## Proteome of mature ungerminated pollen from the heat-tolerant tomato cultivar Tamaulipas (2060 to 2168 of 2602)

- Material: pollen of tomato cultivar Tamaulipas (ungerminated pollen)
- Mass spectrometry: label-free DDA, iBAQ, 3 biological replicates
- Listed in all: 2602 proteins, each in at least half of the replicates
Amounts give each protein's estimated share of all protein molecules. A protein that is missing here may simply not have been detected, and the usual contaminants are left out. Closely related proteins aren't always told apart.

A0A2K3PIN2 (Solyc11g068980.2.1 Mitochondrial import inner membrane translocase subunit TIM22 (AHRD V3.3 *** A0A2K3PIN2_TRIPR),Pfam:PF02466) from Trifolium pratense: 9.4 ppm; T459_30531 (Solyc12g044300.2.1 Malonate--CoA ligase (AHRD V3.3 *** A0A2G2Y8M1_CAPAN)) from Capsicum annuum: 9.4 ppm; CQW23_03879 (Solyc02g067880.3.1 Uridine kinase (AHRD V3.3 *** A0A2G2XD18_CAPBA)) from Capsicum baccatum: 9.4 ppm; BVC80_9099g124 (Solyc09g090660.3.1 WD40 repeat (AHRD V3.3 *** A0A200PVU9_9MAGN)) from Macleaya cordata: 9.4 ppm; T459_34266 (Solyc01g104170.3.1 Ankyrin repeat domain-containing protein 2 (AHRD V3.3 *** A0A2G2XWN6_CAPAN)) from Capsicum annuum: 9.3 ppm; LOC101245066 (Solyc06g053400.3.1 Isopropylmalate synthase (AHRD V3.3 *** K4C627_SOLLC)) from Solanum lycopersicum: 9.3 ppm; CQW23_16494 (Solyc07g007550.3.1 Heparanase-like protein 3 (AHRD V3.3 *** A0A2G2WBB8_CAPBA)) from Capsicum baccatum: 9.3 ppm; BVC80_441g111 (Solyc09g065810.3.1 Guanylate-binding protein (AHRD V3.3 *** A0A200Q4F7_9MAGN)) from Macleaya cordata: 9.3 ppm; LOC108995623 (Solyc07g008170.2.1 methyl-CpG-binding domain-containing protein 11-like (AHRD V3.3 *-* A0A2I4F545_9ROSI)) from Juglans regia: 9.3 ppm; CTI12_AA252520 (Solyc04g054400.3.1 NAD(P)-binding Rossmann-fold superfamily protein (AHRD V3.3 *** A0A2U1NLW3_ARTAN)) from Artemisia annua: 9.2 ppm.
11437018 (Solyc12g096400.2.1 Plant calmodulin-binding-like protein (AHRD V3.3 *-* G7L455_MEDTR)) from Medicago truncatula: 9.2 ppm; A0A1U8FS35 (Solyc02g030110.2.1 Vacuolar protein sorting-associated protein 54, chloroplastic (AHRD V3.3 *** A0A1U8FS35_CAPAN)) from Capsicum annuum: 9.1 ppm; LeGAD2 (Solyc05g054050.4.1 Glutamate decarboxylase (AHRD V3.3 *** B1Q3F1_SOLLC)) from Solanum lycopersicum: 9.1 ppm; Q8H9C2 (Solyc01g097190.4.1 Ankyrin-like protein (AHRD V3.3 *** Q8H9C2_SOLTU)) from Solanum lycopersicum: 9.1 ppm; BVC80_271g7 (Solyc10g078790.1.1 Muniscin C-terminal mu homology domain (AHRD V3.3 *** A0A200Q163_9MAGN)) from Macleaya cordata: 9.1 ppm; BVC80_9063g25 (Solyc03g120450.4.1 Aminotransferase (AHRD V3.3 *** A0A200PN75_9MAGN)) from Macleaya cordata: 9.1 ppm; T459_06605 (Solyc02g092440.3.1 Mitochondrial outer membrane protein porin 2 (AHRD V3.3 *** A0A1U8FWW1_CAPAN)) from Capsicum annuum: 9.1 ppm; CQW23_15296 (Solyc06g068990.4.1 Mitogen-activated protein kinase (AHRD V3.3 *** A0A2G2WLN1_CAPBA)) from Capsicum baccatum: 9 ppm; Solyc11g007830.2.1proteintyrosinephospha (Solyc11g007830.2.1 protein tyrosine phosphatase): 9 ppm; A0A1U8DZI7 (Solyc01g108030.5.1 Methylcrotonoyl-CoA carboxylase beta chain, mitochondrial (AHRD V3.11 *** tr) from Capsicum annuum: 9 ppm.
Solyc09g075850.3.1Vacuolemembraneprotein (Solyc09g075850.3.1 Vacuole membrane protein KM.1): 9 ppm; Solyc02g094500.3.1sialyltransferase-like (Solyc02g094500.3.1 sialyltransferase-like): 9 ppm; At2g35820 (Solyc10g005830.3.1 Ureidoglycolate hydrolase (AHRD V3.3 *** A0A1P8B223_ARATH)) from Arabidopsis thaliana: 9 ppm; Solyc10g086410.3.1LEHSC270hsc-2heatshock (Solyc10g086410.3.1 LEHSC270 hsc-2heat shock protein cognate 70): 9 ppm; Solyc04g063280.3.1ENTH/VHS (Solyc04g063280.3.1 ENTH/VHS, Target of Myb protein.1): 9 ppm; DM860_005132 (Solyc03g058960.1.1 Inositol hexakisphosphate and diphosphoinositol-pentakisphosphate kinase (AHRD V3.3 *-* A0A328DS98_9ASTE)) from Cuscuta australis: 8.9 ppm; Solyc12g088670.2.1cysteineproteaseCYP1 (Solyc12g088670.2.1 cysteine protease CYP1): 8.9 ppm; Solyc08g069030.4.1aminolevulinicaciddehy (Solyc08g069030.4.1 aminolevulinic acid dehydratase): 8.9 ppm; CTI12_AA393100 (Solyc12g009610.2.1 RabGAP/TBC domain-containing protein (AHRD V3.3 *** A0A2U1MDC7_ARTAN)) from Artemisia annua: 8.9 ppm; CTI12_AA123440 (Solyc05g052970.4.1 S-adenosyl-L-methionine-dependent methyltransferases superfamily protein (AHRD V3.3 *** A0A2U1PR33_ARTAN)) from Artemisia annua: 8.9 ppm.
CQW23_28853 (Solyc12g088990.2.1 Exocyst complex component SEC3A (AHRD V3.3 *** A0A2G2VHQ3_CAPBA)) from Capsicum baccatum: 8.9 ppm; CTI12_AA093710 (Solyc02g094190.3.1 Major facilitator superfamily protein (AHRD V3.3 *** A0A2U1PZJ0_ARTAN)) from Artemisia annua: 8.9 ppm; A0A2G3CBW1 (Solyc06g082220.4.1 Transcription initiation factor TFIID subunit 15b (AHRD V3.3 *-* A0A2G3CBW1_CAPCH)): 8.8 ppm; Solyc02g082280.3.1Traffickingproteinpart (Solyc02g082280.3.1 Trafficking protein particle complex subunit .1): 8.8 ppm; A0A2G3BLB2 (Solyc09g065130.4.1 Mitochondrial Rho GTPase (AHRD V3.3 *** A0A2G3BLB2_CAPCH)): 8.8 ppm; trpB (Solyc07g064280.3.1 Tryptophan synthase beta chain (AHRD V3.3 *** B2J8R2_NOSP7)) from Nostoc punctiforme: 8.8 ppm; KFL_005100010 (Solyc09g055350.3.1 ABC transporter ATP-binding protein (AHRD V3.3 *** A0A1Y1IJM1_KLENI)) from Klebsormidium nitens: 8.8 ppm; Solyc02g083590.3.1dehydroquinatesynthase (Solyc02g083590.3.1 dehydroquinate synthase): 8.7 ppm; LOC109009541 (Solyc07g016170.4.1 L-arabinokinase-like (AHRD V3.3 *** A0A2I4GNX5_9ROSI)) from Juglans regia: 8.7 ppm; T459_26343 (Solyc10g081610.2.1 Ubiquitin carboxyl-terminal hydrolase 12 (AHRD V3.3 *** A0A2G2YN95_CAPAN)) from Capsicum annuum: 8.7 ppm.
A0A1U8GMC4 (Solyc11g020870.3.1 UPF0160 protein MYG1, mitochondrial (AHRD V3.3 *** A0A1U8GMC4_CAPAN)) from Capsicum annuum: 8.7 ppm; T459_05395 (Solyc02g072105.1.1 Dihydroorotase (AHRD V3.3 *** A0A1U8FT91_CAPAN)) from Capsicum annuum: 8.6 ppm; L195_g032531 (Solyc12g011370.3.1 Cationic amino acid transporter (AHRD V3.3 *** A0A2K3LDF0_TRIPR)) from Trifolium pratense: 8.6 ppm; Solyc09g065190.3.1RanGTPase-activatingpr (Solyc09g065190.3.1 Ran GTPase-activating protein.1): 8.6 ppm; CTI12_AA520770 (Solyc01g094060.4.1 BEACH domain-containing protein (AHRD V3.3 *-* A0A2U1L7V5_ARTAN)) from Artemisia annua: 8.6 ppm; Solyc09g016940.4.1binderofUS.1 (Solyc09g016940.4.1 binder of US.1): 8.6 ppm; APC2 (Calcium-dependent mitochondrial ATP-magnesium/phosphate carrier protein 2) from Arabidopsis thaliana: 8.6 ppm; A0A2G2VD05 (Solyc05g056490.4.1 3(2),5-bisphosphate nucleotidase (AHRD V3.3 *** A0A2G2VD05_CAPBA)) from Capsicum baccatum: 8.6 ppm; Solyc09g010520.3.1ADP-ribosylationfactor (Solyc09g010520.3.1 ADP-ribosylation factor GTPase-activating protein.1): 8.6 ppm; DNAJ1 (Solyc08g067795.2.1 DnaJ protein like (AHRD V3.3 *** A0A2I0WJV4_9ASPA)) from Dendrobium catenatum: 8.5 ppm.
A0A2G3C072 (Solyc08g075310.4.1 AP-4 complex subunit epsilon (AHRD V3.3 *** A0A2G3C072_CAPCH)): 8.5 ppm; L195_g015087 (Solyc06g060420.3.1 Prolyl-tRNA synthetase associated domain-containing protein 1-like (AHRD V3.3 *** A0A2K3MME3_TRIPR)) from Trifolium pratense: 8.5 ppm; Solyc05g007030.4.1heat-inducibletranscri (Solyc05g007030.4.1 heat-inducible transcription repressor (AHRD V3.3 *** AT3G17900.2)): 8.5 ppm; BVC80_9083g142 (Solyc02g089110.3.1 Mitochondrial carrier protein (AHRD V3.3 *** A0A200PRK7_9MAGN)) from Macleaya cordata: 8.4 ppm; CTI12_AA040970 (Solyc04g082160.4.1 Ubiquitin (AHRD V3.3 *** A0A2U1QEA1_ARTAN)) from Artemisia annua: 8.4 ppm; CQW23_03017 (Solyc01g088700.4.1 Eukaryotic translation initiation factor 4G (AHRD V3.3 *** A0A2G2XT28_CAPBA)) from Capsicum baccatum: 8.4 ppm; Solyc03g098240.3.1glutamatedecarboxylase (Solyc03g098240.3.1 glutamate decarboxylase): 8.4 ppm; A0A2G2ZD82 (Solyc06g073587.1.1 Cysteine proteinase inhibitor (AHRD V3.3 *-* A0A2G2ZD82_CAPAN)) from Capsicum annuum: 8.4 ppm; Solyc04g071730.3.1Syntaxin-.1 (Solyc04g071730.3.1 Syntaxin-.1): 8.3 ppm; A0A1U8G4P2 (Solyc09g098040.3.1 Phosphoglucan, water dikinase, chloroplastic (AHRD V3.3 *** A0A1U8G4P2_CAPAN)) from Capsicum annuum: 8.3 ppm.
Solyc01g098180.3.1translationinitiationf (Solyc01g098180.3.1 translation initiation factor eIF-2B subunit epsilon isoform .1): 8.3 ppm; CQW23_26489 (Solyc11g065920.2.1 Xanthine dehydrogenase (AHRD V3.3 *** A0A2G2VNZ2_CAPBA)) from Capsicum baccatum: 8.3 ppm; K4B1P0 (Solyc01g103140.3.1 Chloride channel protein (AHRD V3.3 *** K4B1P0_SOLLC)): 8.3 ppm; ZOSMA_8G00420 (Solyc01g108270.5.1 Leucine-rich repeat protein kinase family protein (AHRD V3.11 *** tr) from Zostera marina: 8.3 ppm; Solyc05g008260.3.1Peptidylserinealpha-ga (Solyc05g008260.3.1 Peptidyl serine alpha-galactosyltransferase (AHRD V3.3 *** SRGT1_ARATH)): 8.2 ppm; Solyc04g050520.3.1Translationalactivator (Solyc04g050520.3.1 Translational activator GC.1): 8.2 ppm; CFOL_v3_23050 (Solyc02g071180.3.1 DUF1296 domain-containing protein (AHRD V3.3 *** A0A1Q3CH94_CEPFO)) from Cephalotus follicularis: 8.2 ppm; LOC100280816 (Solyc01g109930.4.1 Inositol-1-monophosphatase (AHRD V3.3 *** B6SMK8_MAIZE)) from Zea mays: 8.2 ppm; LOC108986428 (Solyc08g075440.4.1 conserved oligomeric Golgi complex subunit 6 (AHRD V3.3 *** A0A2I4E5B9_9ROSI)) from Juglans regia: 8.2 ppm; A0A2I4F1S6 (Solyc01g057850.4.1 nuclear export mediator factor NEMF-like (AHRD V3.3 *** A0A2I4F1S6_9ROSI),Pfam:PF05833): 8.2 ppm.
T459_18136 (Solyc06g075020.3.1 ABC transporter G family member 24 (AHRD V3.3 *** A0A2G2ZDQ8_CAPAN)) from Capsicum annuum: 8.2 ppm; G5DW96 (Solyc07g053310.3.1 Adaptin ear-binding coat-associated protein (AHRD V3.3 *** G5DW96_SILLA)) from Silene latifolia: 8.2 ppm; A0A318DU47 (Solyc05g052260.3.1 O-acetyl-ADP-ribose deacetylase (Regulator of RNase III) (AHRD V3.3 *** A0A318DU47_9GAMM)): 8.2 ppm; Solyc01g008960.3.1Argonaute4a (Solyc01g008960.3.1 Argonaute 4a): 8.1 ppm; A0A2U1LGJ5 (Solyc04g050190.4.1 Heme oxygenase-like, multi-helical, HAD-like domain protein (AHRD V3.3 *** A0A2U1LGJ5_ARTAN)) from Artemisia annua: 8.1 ppm; BVC80_1709g15 (Solyc06g048610.3.1 tRNA-binding domain (AHRD V3.3 *** A0A200Q6E8_9MAGN)) from Macleaya cordata: 8.1 ppm; BVC80_1769g66 (Solyc03g097060.4.1 Exostosin-like (AHRD V3.3 *** A0A200QTM8_9MAGN)) from Macleaya cordata: 8.1 ppm; CTI12_AA238480 (Solyc03g059310.3.1 Transducin/WD40 repeat-like superfamily protein (AHRD V3.3 *** A0A2U1N2N2_ARTAN)) from Artemisia annua: 8.1 ppm; A0A2G2YPG4 (Solyc09g010090.6.1 Beta-fructofuranosidase, insoluble isoenzyme 1 (AHRD V3.11 *** tr) from Capsicum annuum: 8.1 ppm; T459_03777 (Solyc08g005970.3.1 Protein arginine N-methyltransferase (AHRD V3.3 *** A0A1U8FFB2_CAPAN)) from Capsicum annuum: 8 ppm.
T459_01913 (Solyc01g010940.3.1 Transmembrane emp24 domain-containing protein p24delta7 (AHRD V3.3 *** A0A2G3AIH0_CAPAN)) from Capsicum annuum: 8 ppm; Solyc10g074690.2.1retinal-bindingprotein (Solyc10g074690.2.1 retinal-binding protein (AHRD V3.3 *** AT5G01010.5)): 8 ppm; CQW23_29486 (Solyc12g099000.3.1 S-adenosylmethionine synthase (AHRD V3.3 *** A0A2G2VJM2_CAPBA)) from Capsicum baccatum: 8 ppm; Solyc03g111660.3.1PeptidaseC78%2Cubiquit (Solyc03g111660.3.1 Peptidase C78%2C ubiquitin fold modifier-specific peptidase 1/ 2 (AHRD V3.3 *** AT3G48380.1)): 8 ppm; Solyc01g091910.4.1phospholipasePLDb2 (Solyc01g091910.4.1 phospholipase PLDb2): 8 ppm; A0A2G3C2M4 (Solyc07g064930.3.1 GrpE protein homolog (AHRD V3.3 *** A0A2G3C2M4_CAPCH)): 7.9 ppm; A0A200RCU3 (Solyc04g024530.3.1 Actin-related protein (AHRD V3.3 *** A0A200RCU3_9MAGN)) from Macleaya cordata: 7.9 ppm; Solyc09g009190.5.11 (Solyc09g009190.5.1 1,4-alpha-glucan-branching enzyme 1, chloroplastic/amyloplastic (AHRD V3.11 *** tr): 7.9 ppm; LOC112295532 (Solyc02g067370.4.1 Nucleosome assembly protein family (AHRD V3.3 *** A9RDK1_PHYPA)) from Physcomitrium patens: 7.9 ppm; A0A2G3CY71 (Solyc03g112150.1.1 Elongation factor Tu (AHRD V3.3 *** A0A2G3CY71_CAPCH)): 7.9 ppm.
T459_26959 (Solyc03g070470.1.1 ARF guanine-nucleotide exchange factor GNL2 (AHRD V3.3 *** A0A1U8EYH6_CAPAN)) from Capsicum annuum: 7.9 ppm; CQW23_17843 (Solyc07g062940.4.1 Serine/threonine-protein kinase 24 (AHRD V3.3 *** A0A2G2WEZ0_CAPBA)) from Capsicum baccatum: 7.9 ppm; GA_TR9562_c0_g1_i1_g.30367 (Solyc02g093770.3.1 GPI inositol-deacylase (AHRD V3.3 *** A0A1J3D6Y4_NOCCA)) from Noccaea caerulescens: 7.8 ppm; A0A2G3AXU8 (Solyc01g006800.4.1 Methionine aminopeptidase 2 (AHRD V3.3 *** A0A2G3AXU8_CAPCH)): 7.8 ppm; At5g02080 (Solyc12g056840.2.1 Phosphopantothenate-cysteine ligase-like protein (AHRD V3.3 *** A0A1P8BFH8_ARATH)) from Arabidopsis thaliana: 7.8 ppm; CQW23_06952 (Solyc03g093690.3.1 Peptide methionine sulfoxide reductase (AHRD V3.3 *** A0A2G2X4W4_CAPBA)) from Capsicum baccatum: 7.8 ppm; CQW23_18728 (Solyc01g093970.4.1 Hexosyltransferase (AHRD V3.3 *** A0A2G2W3R9_CAPBA)) from Capsicum baccatum: 7.8 ppm; Q8SAG1 (Solyc03g005250.5.1 ATP sulfurylase (AHRD V3.11 *** tr) from Glycine max: 7.8 ppm; A0A2G3B6L4 (Solyc08g075300.4.1 Protein decapping 5 (AHRD V3.3 *-* A0A2G3B6L4_CAPCH)): 7.8 ppm; T459_01280 (Solyc08g069231.1.1 L-arabinokinase (AHRD V3.3 *** A0A2G3AGT3_CAPAN)) from Capsicum annuum: 7.7 ppm.
T459_02844 (Solyc01g079860.3.1 ATP-dependent (S)-NAD(P)H-hydrate dehydratase (AHRD V3.3 *** A0A1U8EBN0_CAPAN)) from Capsicum annuum: 7.7 ppm; Solyc06g076660.3.1proliferatingcellnucle (Solyc06g076660.3.1 proliferating cell nuclear antigen): 7.7 ppm; Solyc01g098610.4.1glutathionesynthetase2 (Solyc01g098610.4.1 glutathione synthetase 2): 7.7 ppm; Solyc01g094350.4.1RNAhelicaseDEAD4 (Solyc01g094350.4.1 RNA helicase DEAD4): 7.7 ppm; UCP (Solyc09g031680.3.1 Mitochondrial uncoupling protein (AHRD V3.3 *** O24391_SOLTU)) from Solanum lycopersicum: 7.7 ppm; CTI12_AA177450 (Solyc10g017590.3.1 Calcium-dependent lipid-binding (CaLB domain) family protein (AHRD V3.3 *** A0A2U1PBS7_ARTAN)) from Artemisia annua: 7.7 ppm; CTI12_AA117440 (Solyc11g069490.3.1 SIT4 phosphatase-associated family protein (AHRD V3.3 *** A0A2U1PT03_ARTAN)) from Artemisia annua: 7.7 ppm; BVC80_1543g271 (Solyc12g099360.2.1 AMP-dependent synthetase/ligase (AHRD V3.3 *** A0A200R265_9MAGN)) from Macleaya cordata: 7.7 ppm; Solyc12g043110.2.1LETSW12 (Solyc12g043110.2.1 LETSW12): 7.7 ppm.